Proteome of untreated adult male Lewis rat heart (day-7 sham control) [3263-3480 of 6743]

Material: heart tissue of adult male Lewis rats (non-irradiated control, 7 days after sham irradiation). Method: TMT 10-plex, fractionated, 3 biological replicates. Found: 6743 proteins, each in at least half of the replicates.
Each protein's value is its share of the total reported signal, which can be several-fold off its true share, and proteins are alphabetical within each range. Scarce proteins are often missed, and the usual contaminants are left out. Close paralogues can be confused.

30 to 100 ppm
• A0A096MJR6
• Adprhl1
• Akap11
• Akr1c9
• Akr1e2
• Akt1s1
• Aldoc
• Apex1
• Arf4
• Arfgap1
• Arhgap17
• Arhgef6
• Arih2
• Arpin
• atp6
• Atp6v1d
• Atp6v1f
• Azgp1
• Babam2
• Bb
• Bst2
• Cab39l
• Cadps
• Carnmt1
• Ccdc86
• Cd38
• Cd99l2
• Cdc16
• Cdipt
• Cdk16
• Cend1
• Chchd7
• Clcn3
• Cmc1
• Col4a4
• Cox18
• Cpeb4
• Cpped1
• Cpsf1
• Crppa
• Csk
• Cst3
• Ctcf
• Cttnbp2nl
• Cwc15
• cytb
• Dctn5
• Ddx58
• Dynll1
• Ece1
• Efhd2
• Eif2b4
• Eif2s3
• Elmo1
• Elmo2
• Emcn
• Eml4
• Exoc1
• F11r
• Fam120c
• Fam126a
• Farp1
• Fbln2
• Fbxw5
• Fhit
• Fxn
• Gcsh
• Gde1
• Gemin5
• Gipc1
• Gmds
• Gmppa
• Gnb5
• Gopc
• Gsr
• Gtf2f2
• Hacd3
• Hddc2
• Hddc3
• Hnrnpf
• Hsd17b12
• Hspa14
• Hyi
• Igfbp7
• Il6st
• Immp1l
• Inf2
• Inpp1
• Ipo4
• Itm2b
• Itpr3
• Kdm2a
• Klhdc7a
• Kpna4
• Lamtor1
• Lgmn
• Lman2l
• LOC100910130
• LOC103692531
• LOC681355
• LOC690000
• Lsm6
• Man1a1
• Man1c1
• Mfap2
• Mib1
• Mospd1
• Mrps18b
• Mrps18c
• Mterf4
• Mtif3
• Mtmr2
• Mtrf1l
• Necap1
• Nectin2
• Nedd8
• Nova2
• Npc2
• Npepl1
• Nsun4
• Ntmt1
• Nudt18
• Nudt5
• O46875 – MHC class Ib alpha chain
• Parp12
• Pcmtd2
• Pdp2
• Peak1
• Phf5a
• Pigs
• Pik3r1
• Pithd1
• Pkn2
• Plgrkt
• Plpp3
• Ppme1
• Ppp2r5d
• Prkag2
• Ptprb
• Ptprg
• Pycr3
• Rab5a
• Rabggtb
• Rae1
• Ralb
• Ranbp1
• Rap2c
• Raver1
• Rb1cc1
• Rbbp6
• Rbp4
• Rcc1
• Rdh11
• Relch
• RGD1306717
• RGD1562230
• Rictor
• Rnmt
• Rsl1d1l1
• Rtn1
• Rwdd1
• Scfd2
• Scn4b
• Sdf4
• Sec24a
• Sema7a
• Serpind1
• Sesn1
• Sestd1
• Slc20a2
• Slc25a30
• Slc43a3
• Slc7a5
• Smarcd3
• Smarce1
• Smcr8
• Sncg
• Snx17
• Srp9
• Srpk3
• Stag2
• Strn4
• Stx2
• Syn2
• Syt1
• Tapbpl
• Tbce
• Tbl1x
• Thnsl2
• Thumpd1
• Tmed5
• Tmem106b
• Tmem63b
• Tmx1
• Trappc5
• Tspan18
• Ttll12
• Txlna
• Ubap2
• Ube2g1
• ufc1-s
• Ufsp2
• Upf3b
• Upp1
• Usp39
• Vbp1
• Vps26c
• Vps50
• Vps52
• Wdr26
• Wdr77
• Xpnpep3
• Xrn1
• Ythdf1
• Zc3h18
• Zfp37
• Zfyve16
• Zmat2